# Succinate dehydrogenase [ubiquinone] iron-sulfur subunit, mitochondrial (SDHB), Felis catus

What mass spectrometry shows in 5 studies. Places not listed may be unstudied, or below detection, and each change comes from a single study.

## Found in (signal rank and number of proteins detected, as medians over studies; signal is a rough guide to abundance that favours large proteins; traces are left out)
renal cortex: no. 240 of 2600 (1 study)
renal medulla: no. 350 of 2400 (1 study)
heart: no. 170 of 530 (1 study)
brain: no. 280 of 1300 (1 study)
skeletal muscle: no. 450 of 2100 (1 study)
oocytes: no. 620 of 3200 (1 study)
connective tissue: no. 940 of 1800 (1 study)